Pre-rRNA-processing protein PNO1 (RHTO_05348) in Rhodotorula toruloides

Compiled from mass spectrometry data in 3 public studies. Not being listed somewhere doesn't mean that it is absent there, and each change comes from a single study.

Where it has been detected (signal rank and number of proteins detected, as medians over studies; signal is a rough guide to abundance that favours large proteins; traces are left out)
  cultured cells; no. 1400 of 2400 (2 studies, 1000 to 1900)

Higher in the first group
  120 h stationary phase vs 48 h exponential phase — Rhodotorula toruloides cells grown on xylose in batch bioreactors — 2.2-fold (n=3)

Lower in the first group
  xylose vs glucose as sole carbon source — Rhodotorula toruloides CBS 14 cells grown in batch bioreactor cultures under nitrogen limitation — 1.7-fold (n=3)